Title: Drosophila melanogaster Maternal effect protein staufen (stau) [P25159]

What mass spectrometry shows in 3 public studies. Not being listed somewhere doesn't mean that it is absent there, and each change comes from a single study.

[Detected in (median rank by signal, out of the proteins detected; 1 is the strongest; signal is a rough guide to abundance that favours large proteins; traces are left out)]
* prepupa	rank 4700 of 6900 (1 study)

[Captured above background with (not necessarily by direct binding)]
* Staufen-GFP pull-down vs GFP alone [anti-GFP pull-downs from ovaries of transgenic Drosophila melanogaster flies]: quantified only in Staufen (n=3)
* poly(I:C) vs poly(C) [nucleic acid affinity pull-downs from lysates of Drosophila melanogaster S2 cells]: 7.7-fold (n=4)
* poly(A:U) vs poly(U) [nucleic acid affinity pull-downs from lysates of Drosophila melanogaster S2 cells]: 4.9-fold (n=3)